== Sus scrofa XP_020944406.1 (proteasome subunit alpha type-5 isoform X1) ==

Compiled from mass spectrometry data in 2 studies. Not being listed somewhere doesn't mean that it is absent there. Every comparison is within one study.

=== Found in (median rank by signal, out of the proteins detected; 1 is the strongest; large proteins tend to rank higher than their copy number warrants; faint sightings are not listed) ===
• skeletal muscle | #410 of 2100 (1 study)
• triceps brachii muscle | #400 of 950 (1 study)
• biceps femoris muscle | #410 of 910 (1 study)
• heart | #560 of 1300 (2 studies, 530 to 580)